**Homo sapiens KIF6 – Kinesin-like protein KIF6 [Q6ZMV9]**

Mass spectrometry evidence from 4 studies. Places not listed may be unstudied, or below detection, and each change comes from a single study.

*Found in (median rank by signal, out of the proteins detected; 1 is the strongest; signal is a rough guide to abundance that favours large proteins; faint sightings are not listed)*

- NCI-H1650 cells [#700 of 3300 (1 study)]
- MO3.13 cells [#1300 of 2000 (1 study)]
- melanoma [#3800 of 7300 (1 study)]
- Jurkat cells [#4000 of 6200 (1 study)]